== Protein content of untreated human THP-1 monocytic leukemia cells [1-275 of 4405] ==

THP-1 is a human cell line from acute monocytic leukemia, widely used as a model of monocytes and of innate immune signalling. These cells were grown in culture without treatment, lysed whole in detergent buffer, and their proteins measured by label-free data-independent mass spectrometry.

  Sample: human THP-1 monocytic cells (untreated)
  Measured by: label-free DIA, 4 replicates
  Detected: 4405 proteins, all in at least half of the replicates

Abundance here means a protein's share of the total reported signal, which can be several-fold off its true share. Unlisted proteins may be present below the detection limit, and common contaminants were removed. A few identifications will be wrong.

1. Actin, cytoplasmic 1 (ACTB/ACTG1): 20000 ppm
2. Tubulin beta-6 chain (TUBB6): 13000 ppm
3. Carbonic anhydrase 2 (CA2): 12000 ppm
4. Heat shock cognate 71 kDa protein (HSPA8): 11000 ppm
5. Phosphoglycerate kinase 1 (PGK1): 11000 ppm
6. Heat shock protein HSP 90-beta (HSP90AB1): 10000 ppm
7. Tubulin beta chain (TUBB): 9300 ppm
8. Myosin-9 (MYH9): 8000 ppm
9. Endoplasmic reticulum chaperone BiP (HSPA5): 7400 ppm
10. Tubulin alpha-1C chain (TUBA1C): 7400 ppm
11. Heat shock protein beta-1 (HSPB1): 7000 ppm
12. Peroxiredoxin-1 (PRDX1): 5900 ppm
13. Peptidyl-prolyl cis-trans isomerase A (PPIA): 5800 ppm
14. Large ribosomal subunit protein uL30 (RPL7): 5700 ppm
15. Heterogeneous nuclear ribonucleoprotein A1 (HNRNPA1): 5500 ppm
16. ATP synthase F(1) complex subunit beta, mitochondrial (ATP5F1B): 5300 ppm
17. Small ribosomal subunit protein eS25 (RPS25): 5200 ppm
18. Pyruvate kinase PKM (PKM): 5000 ppm
19. Moesin (MSN): 5000 ppm
20. Peptidyl-prolyl cis-trans isomerase B (PPIB): 4400 ppm
21. Nucleophosmin (NPM1): 4400 ppm
22. Alpha-enolase (ENO1): 4200 ppm
23. Endoplasmin (HSP90B1): 4200 ppm
24. 60 kDa heat shock protein, mitochondrial (HSPD1): 3800 ppm
25. ATP synthase F(1) complex subunit alpha, mitochondrial (ATP5F1A): 3700 ppm
26. Actin-related protein 2/3 complex subunit 3 (ARPC3): 3500 ppm
27. Nucleolin (NCL): 3400 ppm
28. Transgelin-2 (TAGLN2): 3300 ppm
29. Protein disulfide-isomerase A3 (PDIA3): 3300 ppm
30. Small ribosomal subunit protein uS13 (RPS18): 3300 ppm
31. L-lactate dehydrogenase A chain (LDHA): 3200 ppm
32. F-actin-capping protein subunit alpha-1 (CAPZA1): 3200 ppm
33. Chloride intracellular channel protein 1 (CLIC1): 3200 ppm
34. Malate dehydrogenase, mitochondrial (MDH2): 3100 ppm
35. Heat shock protein HSP 90-alpha (HSP90AA1): 3100 ppm
36. Glycerol-3-phosphate dehydrogenase, mitochondrial (GPD2): 3100 ppm
37. Probable ATP-dependent RNA helicase DDX17 (DDX17): 3100 ppm
38. Malate dehydrogenase, cytoplasmic (MDH1): 2900 ppm
39. Large ribosomal subunit protein eL6 (RPL6): 2800 ppm
40. Ribonuclease inhibitor (RNH1): 2800 ppm
41. Fructose-bisphosphate aldolase A (ALDOA): 2800 ppm
42. Large ribosomal subunit protein eL15 (RPL15): 2800 ppm
43. Activated RNA polymerase II transcriptional coactivator p15 (SUB1): 2800 ppm
44. Small ribosomal subunit protein uS2 (RPSA): 2700 ppm
45. Catalase (CAT): 2700 ppm
46. Protein disulfide-isomerase (P4HB): 2700 ppm
47. Large ribosomal subunit protein uL15 (RPL27A): 2600 ppm
48. Large ribosomal subunit protein eL22 (RPL22): 2600 ppm
49. Heterogeneous nuclear ribonucleoproteins A2/B1 (HNRNPA2B1): 2600 ppm
50. T-complex protein 1 subunit theta (CCT8): 2600 ppm
51. Small ribosomal subunit protein uS4 (RPS9): 2600 ppm
52. Elongation factor 1-delta (EEF1D): 2400 ppm
53. Serine/arginine-rich splicing factor 3 (SRSF3): 2400 ppm
54. Heterogeneous nuclear ribonucleoprotein R (HNRNPR): 2400 ppm
55. Large ribosomal subunit protein eL18 (RPL18): 2300 ppm
56. Elongation factor 2 (EEF2): 2200 ppm
57. Actin-related protein 2/3 complex subunit 5 (ARPC5): 2200 ppm
58. Plastin-2 (LCP1): 2200 ppm
59. Stress-70 protein, mitochondrial (HSPA9): 2200 ppm
60. Eukaryotic initiation factor 4A-I (EIF4A1): 2200 ppm
61. Elongation factor 1-gamma (EEF1G): 2200 ppm
62. Histone H4 (H4C1): 2100 ppm
63. Small ribosomal subunit protein eS19 (RPS19): 2100 ppm
64. Small nuclear ribonucleoprotein Sm D3 (SNRPD3): 2100 ppm
65. Heterogeneous nuclear ribonucleoprotein U (HNRNPU): 2100 ppm
66. Transforming growth factor-beta receptor-associated protein 1 (TGFBRAP1): 2100 ppm
67. ADP/ATP translocase 2 (SLC25A5): 2000 ppm
68. Heterogeneous nuclear ribonucleoprotein A3 (HNRNPA3): 2000 ppm
69. Serine/arginine-rich splicing factor 5 (SRSF5): 2000 ppm
70. DNA-dependent protein kinase catalytic subunit (PRKDC): 2000 ppm
71. Small ribosomal subunit protein uS3 (RPS3): 1900 ppm
72. Tropomyosin alpha-4 chain (TPM4): 1900 ppm
73. Large ribosomal subunit protein uL11 (RPL12): 1900 ppm
74. Tryptophan--tRNA ligase, cytoplasmic (WARS1): 1800 ppm
75. Adenylyl cyclase-associated protein 1 (CAP1): 1800 ppm
76. Large ribosomal subunit protein eL13 (RPL13): 1800 ppm
77. Non-POU domain-containing octamer-binding protein (NONO): 1800 ppm
78. Glucosidase 2 subunit beta (PRKCSH): 1700 ppm
79. Spliceosome RNA helicase DDX39B (DDX39B): 1700 ppm
80. Actin-related protein 3 (ACTR3): 1700 ppm
81. Splicing factor, proline- and glutamine-rich (SFPQ): 1700 ppm
82. Actin-related protein 2/3 complex subunit 4 (ARPC4): 1700 ppm
83. Rho guanine nucleotide exchange factor 18 (ARHGEF18): 1700 ppm
84. Large ribosomal subunit protein eL14 (RPL14): 1600 ppm
85. Protein disulfide-isomerase A4 (PDIA4): 1600 ppm
86. Small ribosomal subunit protein eS8 (RPS8): 1600 ppm
87. Stomatin (STOM): 1600 ppm
88. Lamin-B1 (LMNB1): 1600 ppm
89. Small ribosomal subunit protein eS28 (RPS28): 1500 ppm
90. 26S proteasome regulatory subunit 7 (PSMC2): 1500 ppm
91. Pre-mRNA-processing-splicing factor 8 (PRPF8): 1500 ppm
92. OCIA domain-containing protein 1 (OCIAD1): 1500 ppm
93. Rab GDP dissociation inhibitor beta (GDI2): 1500 ppm
94. Prelamin-A/C (LMNA): 1500 ppm
95. 28S rRNA (cytosine-C(5))-methyltransferase (NSUN5): 1500 ppm
96. Annexin A5 (ANXA5): 1400 ppm
97. T-complex protein 1 subunit zeta (CCT6A): 1400 ppm
98. T-complex protein 1 subunit gamma (CCT3): 1400 ppm
99. Heterogeneous nuclear ribonucleoprotein H (HNRNPH1): 1300 ppm
100. Small ribosomal subunit protein RACK1 (RACK1): 1300 ppm
101. WD repeat-containing protein 1 (WDR1): 1300 ppm
102. Annexin A6 (ANXA6): 1300 ppm
103. D-3-phosphoglycerate dehydrogenase (PHGDH): 1300 ppm
104. Synaptic vesicle membrane protein VAT-1 homolog (VAT1): 1300 ppm
105. Isocitrate dehydrogenase [NADP], mitochondrial (IDH2): 1300 ppm
106. Glucose-6-phosphate isomerase (GPI): 1300 ppm
107. Stress-induced-phosphoprotein 1 (STIP1): 1300 ppm
108. Alpha-actinin-4 (ACTN4): 1300 ppm
109. Apoptosis-associated speck-like protein containing a CARD (PYCARD): 1300 ppm
110. Dolichyl-diphosphooligosaccharide--protein glycosyltransferase 48 kDa subunit (DDOST): 1300 ppm
111. Neutral alpha-glucosidase AB (GANAB): 1300 ppm
112. Glyceraldehyde-3-phosphate dehydrogenase (GAPDH): 1200 ppm
113. Copine-1 (CPNE1): 1200 ppm
114. Lactoylglutathione lyase (GLO1): 1200 ppm
115. COP9 signalosome complex subunit 1 (GPS1): 1200 ppm
116. NADH dehydrogenase [ubiquinone] iron-sulfur protein 7, mitochondrial (NDUFS7): 1200 ppm
117. Serine/arginine-rich splicing factor 1 (SRSF1): 1200 ppm
118. DNA replication licensing factor MCM7 (MCM7): 1200 ppm
119. Heterogeneous nuclear ribonucleoprotein Q (SYNCRIP): 1200 ppm
120. Ezrin (EZR): 1200 ppm
121. Threonine--tRNA ligase 1, cytoplasmic (TARS1): 1200 ppm
122. Annexin A4 (ANXA4): 1200 ppm
123. Histone acetyltransferase type B catalytic subunit (HAT1): 1200 ppm
124. Heterogeneous nuclear ribonucleoprotein M (HNRNPM): 1200 ppm
125. ATP synthase F(0) complex subunit g, mitochondrial (ATP5MG): 1200 ppm
126. Eukaryotic translation initiation factor 3 subunit F (EIF3F): 1200 ppm
127. 116 kDa U5 small nuclear ribonucleoprotein component (EFTUD2): 1100 ppm
128. GTP-binding nuclear protein Ran (RAN): 1100 ppm
129. Talin-1 (TLN1): 1100 ppm
130. Inosine-5'-monophosphate dehydrogenase 2 (IMPDH2): 1100 ppm
131. Peroxiredoxin-6 (PRDX6): 1100 ppm
132. Lamin-B2 (LMNB2): 1100 ppm
133. Elongation factor Tu, mitochondrial (TUFM): 1100 ppm
134. DNA replication licensing factor MCM5 (MCM5): 1100 ppm
135. Leucine-rich repeat-containing protein 59 (LRRC59): 1100 ppm
136. Ras GTPase-activating protein-binding protein 1 (G3BP1): 1100 ppm
137. T-complex protein 1 subunit beta (CCT2): 1100 ppm
138. Heterogeneous nuclear ribonucleoprotein K (HNRNPK): 1100 ppm
139. Myosin regulatory light chain 12B (MYL12B/MYL12A): 1100 ppm
140. WD repeat-containing protein 11 (WDR11): 1100 ppm
141. Nucleosome assembly protein 1-like 1 (NAP1L1): 1100 ppm
142. Ubiquitin-conjugating enzyme E2 N (UBE2N): 1100 ppm
143. Glutamate dehydrogenase 1, mitochondrial (GLUD1): 1000 ppm
144. Tyrosine-protein phosphatase non-receptor type 11 (PTPN11): 1000 ppm
145. Palmitoyl-protein thioesterase 1 (PPT1): 1000 ppm
146. Interferon regulatory factor 8 (IRF8): 1000 ppm
147. Histone H1.4 (H1-4/H1-3/H1-2): 1000 ppm
148. Clathrin heavy chain 1 (CLTC): 1000 ppm
149. Leucine-rich PPR motif-containing protein, mitochondrial (LRPPRC): 1000 ppm
150. ATP-dependent RNA helicase A (DHX9): 1000 ppm
151. Gelsolin (GSN): 1000 ppm
152. Large ribosomal subunit protein eL24 (RPL24): 1000 ppm
153. Small ribosomal subunit protein uS15 (RPS13): 1000 ppm
154. DNA replication licensing factor MCM3 (MCM3): 1000 ppm
155. Small ribosomal subunit protein uS9 (RPS16): 1000 ppm
156. Large ribosomal subunit protein eL8 (RPL7A): 1000 ppm
157. Large ribosomal subunit protein uL24 (RPL26): 1000 ppm
158. Far upstream element-binding protein 2 (KHSRP): 970 ppm
159. Lamina-associated polypeptide 2, isoform alpha (TMPO): 970 ppm
160. CTP synthase 1 (CTPS1): 970 ppm
161. Actin-related protein 2 (ACTR2): 970 ppm
162. Adenosylhomocysteinase (AHCY): 960 ppm
163. Aladin (AAAS): 960 ppm
164. Fatty acid synthase (FASN): 950 ppm
165. Large ribosomal subunit protein uL18 (RPL5): 950 ppm
166. T-complex protein 1 subunit alpha (TCP1): 950 ppm
167. ELAV-like protein 1 (ELAVL1): 940 ppm
168. Peptidyl-prolyl cis-trans isomerase H (PPIH): 940 ppm
169. ATP-citrate synthase (ACLY): 940 ppm
170. Eukaryotic translation initiation factor 2 subunit 1 (EIF2S1): 930 ppm
171. Ubiquitin-like modifier-activating enzyme 1 (UBA1): 930 ppm
172. Phosphatidylinositol 4-kinase type 2-alpha (PI4K2A): 920 ppm
173. DnaJ homolog subfamily C member 13 (DNAJC13): 910 ppm
174. Phosphoglycerate mutase 1 (PGAM1): 910 ppm
175. Small ribosomal subunit protein eS1 (RPS3A): 910 ppm
176. Vesicle-associated membrane protein 8 (VAMP8): 900 ppm
177. Profilin-1 (PFN1): 900 ppm
178. Transcription intermediary factor 1-beta (TRIM28): 870 ppm
179. NAD(P)H oxidoreductase RTN4IP1, mitochondrial (RTN4IP1): 870 ppm
180. Small nuclear ribonucleoprotein Sm D1 (SNRPD1): 870 ppm
181. Far upstream element-binding protein 1 (FUBP1): 870 ppm
182. Large ribosomal subunit protein uL16 (RPL10): 860 ppm
183. Probable ATP-dependent RNA helicase DDX47 (DDX47): 860 ppm
184. Cytochrome c oxidase subunit 4 isoform 1, mitochondrial (COX4I1): 860 ppm
185. S-adenosylmethionine synthase isoform type-2 (MAT2A): 850 ppm
186. Protein disulfide-isomerase A6 (PDIA6): 850 ppm
187. Deoxyuridine 5'-triphosphate nucleotidohydrolase, mitochondrial (DUT): 850 ppm
188. Tyrosine-protein phosphatase non-receptor type 6 (PTPN6): 840 ppm
189. Protein LYRIC (MTDH): 840 ppm
190. Calnexin (CANX): 840 ppm
191. Adenine phosphoribosyltransferase (APRT): 830 ppm
192. Delta(3,5)-Delta(2,4)-dienoyl-CoA isomerase, mitochondrial (ECH1): 820 ppm
193. Serine hydroxymethyltransferase, mitochondrial (SHMT2): 820 ppm
194. Heat shock 70 kDa protein 1A (HSPA1A/HSPA1B): 820 ppm
195. KN motif and ankyrin repeat domain-containing protein 2 (KANK2): 820 ppm
196. Polyadenylate-binding protein 4 (PABPC4): 810 ppm
197. Hypoxia up-regulated protein 1 (HYOU1): 810 ppm
198. GMP synthase [glutamine-hydrolyzing] (GMPS): 810 ppm
199. Glutathione S-transferase P (GSTP1): 810 ppm
200. Dolichyl-diphosphooligosaccharide--protein glycosyltransferase subunit 1 (RPN1): 810 ppm
201. Alanine--tRNA ligase, cytoplasmic (AARS1): 800 ppm
202. Exportin-2 (CSE1L): 800 ppm
203. Small ribosomal subunit protein eS21 (RPS21): 800 ppm
204. Probable ATP-dependent RNA helicase DDX5 (DDX5): 800 ppm
205. Small ribosomal subunit protein uS5 (RPS2): 800 ppm
206. Bifunctional phosphoribosylaminoimidazole carboxylase/phosphoribosylaminoimidazole succinocarboxamide synthetase (PAICS): 790 ppm
207. Importin subunit beta-1 (KPNB1): 780 ppm
208. Polyadenylate-binding protein 1 (PABPC1): 780 ppm
209. Pre-mRNA-processing factor 19 (PRPF19): 780 ppm
210. Aflatoxin B1 aldehyde reductase member 2 (AKR7A2): 780 ppm
211. THO complex subunit 4 (ALYREF): 770 ppm
212. Splicing factor 3B subunit 3 (SF3B3): 770 ppm
213. Hsp90 co-chaperone Cdc37 (CDC37): 770 ppm
214. Rab3 GTPase-activating protein non-catalytic subunit (RAB3GAP2): 770 ppm
215. Serine/arginine-rich splicing factor 7 (SRSF7): 760 ppm
216. Receptor-type tyrosine-protein phosphatase F (PTPRF): 760 ppm
217. Large ribosomal subunit protein uL13m (MRPL13): 760 ppm
218. Large ribosomal subunit protein eL21 (RPL21): 760 ppm
219. DNA replication licensing factor MCM4 (MCM4): 760 ppm
220. Neuroblast differentiation-associated protein AHNAK (AHNAK): 760 ppm
221. AP-1 complex subunit gamma-like 2 (AP1G2): 750 ppm
222. DNA replication licensing factor MCM6 (MCM6): 750 ppm
223. Perilipin-3 (PLIN3): 750 ppm
224. Kinase D-interacting substrate of 220 kDa (KIDINS220): 740 ppm
225. Septin-2 (SEPTIN2): 740 ppm
226. Pleckstrin (PLEK): 740 ppm
227. Vimentin (VIM): 740 ppm
228. B-cell receptor-associated protein 31 (BCAP31): 730 ppm
229. Triosephosphate isomerase (TPI1): 730 ppm
230. Aminoacyl tRNA synthase complex-interacting multifunctional protein 1 (AIMP1): 730 ppm
231. Hydroxyacyl-coenzyme A dehydrogenase, mitochondrial (HADH): 720 ppm
232. Kinesin-like protein KIF1B (KIF1B): 720 ppm
233. Eukaryotic translation initiation factor 3 subunit M (EIF3M): 720 ppm
234. 5-oxoprolinase (OPLAH): 720 ppm
235. Interleukin enhancer-binding factor 3 (ILF3): 720 ppm
236. Protein Hook homolog 3 (HOOK3): 720 ppm
237. NADPH--cytochrome P450 reductase (POR): 710 ppm
238. Coiled-coil domain-containing protein 88B (CCDC88B): 710 ppm
239. NAD(P) transhydrogenase, mitochondrial (NNT): 710 ppm
240. Desmoglein-2 (DSG2): 700 ppm
241. Staphylococcal nuclease domain-containing protein 1 (SND1): 700 ppm
242. Dynamin-1 (DNM1): 700 ppm
243. Calreticulin (CALR): 690 ppm
244. Tubulin-specific chaperone A (TBCA): 690 ppm
245. 14-3-3 protein zeta/delta (YWHAZ): 680 ppm
246. Annexin A1 (ANXA1): 680 ppm
247. Integrin beta-2 (ITGB2): 680 ppm
248. Ribosomal RNA processing protein 1 homolog B (RRP1B): 680 ppm
249. 1-phosphatidylinositol 4,5-bisphosphate phosphodiesterase beta-3 (PLCB3): 680 ppm
250. Poly(rC)-binding protein 1 (PCBP1): 680 ppm
251. Asparagine--tRNA ligase, cytoplasmic (NARS1): 680 ppm
252. Macrophage-capping protein (CAPG): 670 ppm
253. Valine--tRNA ligase (VARS1): 670 ppm
254. Ras-related protein Rab-7a (RAB7A): 670 ppm
255. Ubiquitin conjugation factor E4 B (UBE4B): 670 ppm
256. Metalloreductase STEAP3 (STEAP3): 670 ppm
257. Erlin-1 (ERLIN1): 670 ppm
258. Rho guanine nucleotide exchange factor 2 (ARHGEF2): 670 ppm
259. Hypoxanthine-guanine phosphoribosyltransferase (HPRT1): 660 ppm
260. T-complex protein 1 subunit eta (CCT7): 660 ppm
261. Small ribosomal subunit protein eS12 (RPS12): 650 ppm
262. Eukaryotic initiation factor 4A-III (EIF4A3): 650 ppm
263. Signal transducer and activator of transcription 1-alpha/beta (STAT1): 650 ppm
264. Tropomyosin alpha-3 chain (TPM3): 650 ppm
265. Thyroid hormone receptor-associated protein 3 (THRAP3): 650 ppm
266. 14-3-3 protein epsilon (YWHAE): 650 ppm
267. Ankycorbin (RAI14): 640 ppm
268. Galectin-1 (LGALS1): 640 ppm
269. Flavin reductase (NADPH) (BLVRB): 630 ppm
270. Proteasome subunit alpha type-3 (PSMA3): 630 ppm
271. Basigin (BSG): 630 ppm
272. Regulation of nuclear pre-mRNA domain-containing protein 1A (RPRD1A): 630 ppm
273. Tricarboxylate transport protein, mitochondrial (SLC25A1): 630 ppm
274. Heat shock 70 kDa protein 4 (HSPA4): 630 ppm
275. Prefoldin subunit 1 (PFDN1): 630 ppm

Cytoskeletal proteins such as actin, tubulins, myosin-9 and moesin rank highest, alongside chaperones (HSPA8, HSP90AB1, BiP) and glycolytic enzymes (PGK1, PKM, ENO1, LDHA), as expected for a proliferating cell line. Carbonic anhydrase 2 and catalase are also prominent, both commonly abundant in myeloid cells.